Trypanosoma cruzi C4B63_44g118 (Uncharacterized protein)

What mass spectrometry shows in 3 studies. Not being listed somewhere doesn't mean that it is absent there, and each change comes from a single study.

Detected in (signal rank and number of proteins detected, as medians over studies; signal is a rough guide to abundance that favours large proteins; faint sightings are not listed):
  trypomastigotes [rank 550 of 2300 (1 study)]
  cultured cells [rank 1400 of 3200 (1 study)]

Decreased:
  metacyclic trypomastigotes vs epimastigotes, in Trypanosoma cruzi Sylvio X10 metacyclic trypomastigotes purified from culture vs Trypanosoma cruzi Sylvio X10 epimastigotes from axenic culture: 2.5x (n=4)
  amastigotes vs epimastigotes, in Trypanosoma cruzi Sylvio X10 amastigotes purified from infected H9-C2 cardiomyocyte cultures vs Trypanosoma cruzi Sylvio X10 epimastigotes from axenic culture: 2.9x (n=4)
  cell-derived trypomastigotes vs epimastigotes, in Trypanosoma cruzi Sylvio X10 cell culture-derived trypomastigotes from infected H9-C2 cardiomyocyte cultures vs Trypanosoma cruzi Sylvio X10 epimastigotes from axenic culture: 1.8x (n=4)

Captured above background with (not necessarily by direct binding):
  anti-eIF4E4 IP vs control IgG IP, nutritional stress, in immunoprecipitates from Trypanosoma cruzi Dm28c epimastigote lysates: 3.8x (n=2)